# TSPAN32 (Tetraspanin-32) in Homo sapiens [Q96QS1]

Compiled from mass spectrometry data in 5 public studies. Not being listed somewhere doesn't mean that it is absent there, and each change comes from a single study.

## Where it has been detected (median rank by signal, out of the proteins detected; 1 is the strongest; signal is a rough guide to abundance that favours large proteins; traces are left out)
* platelets — no. 1700 of 3500 (3 studies, 1100 to 2400)
* peripheral blood mononuclear cells — no. 3200 of 6600 (1 study)

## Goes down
* 100 nM crenolanib vs DMSO control, in extracellular vesicles secreted by human MOLM-14 acute myeloid leukemia cells: 1.4-fold (n=3)